# NADP-dependent oxidoreductase domain-containing protein (5564130), Aedes aegypti

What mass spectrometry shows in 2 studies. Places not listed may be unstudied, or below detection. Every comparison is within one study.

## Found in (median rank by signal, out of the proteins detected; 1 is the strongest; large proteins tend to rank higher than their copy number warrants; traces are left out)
* embryo (Aedes aegypti with Wolbachia pipientis); no. 260 of 1000 (1 study)
* midgut; no. 610 of 2900 (1 study)
* testis (Aedes aegypti with Wolbachia pipientis); no. 1400 of 2400 (1 study)

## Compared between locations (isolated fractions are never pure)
* early embryo vs testis, in Aedes aegypti: 3.5x higher (n=3)